# Chlorocebus sabaeus YWHAH (Tyrosine 3-monooxygenase/tryptophan 5-monooxygenase activation protein eta)

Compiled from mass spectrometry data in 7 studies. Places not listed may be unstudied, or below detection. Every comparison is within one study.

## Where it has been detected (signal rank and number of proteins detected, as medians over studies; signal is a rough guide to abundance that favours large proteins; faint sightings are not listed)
• COS-7 cells  #640 of 7900 (1 study)
• Vero E6 cells (Chlorocebus sabaeus with Severe acute respiratory syndrome coronavirus 2)  #500 of 2900 (6 studies, 330 to 1500)
• Vero E6 cells  #1400 of 5100 (2 studies, 1300 to 1500)